## ALG5 ALG5, dolichyl-phosphate beta-glucosyltransferase in Canis lupus

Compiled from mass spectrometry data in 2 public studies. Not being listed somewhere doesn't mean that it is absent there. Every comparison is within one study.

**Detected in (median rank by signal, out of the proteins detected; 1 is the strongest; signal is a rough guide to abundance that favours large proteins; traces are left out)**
* endothelial colony-forming cells | #3200 of 7200 (1 study)

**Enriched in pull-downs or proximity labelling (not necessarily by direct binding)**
* claudin 10b pull-down vs GFP alone, in anti-GFP pull-downs from MDCK-C7 cells expressing tagged human claudins or GFP: 4.5× (n=4)
* claudin 11 pull-down vs GFP alone, in anti-GFP pull-downs from MDCK-C7 cells expressing tagged human claudins or GFP: 2.4× (n=4)
* claudin 12 pull-down vs GFP alone, in anti-GFP pull-downs from MDCK-C7 cells expressing tagged human claudins or GFP: 5.1× (n=4)
* claudin 15 pull-down vs GFP alone, in anti-GFP pull-downs from MDCK-C7 cells expressing tagged human claudins or GFP: 2.3× (n=4); this study has 3 more such comparisons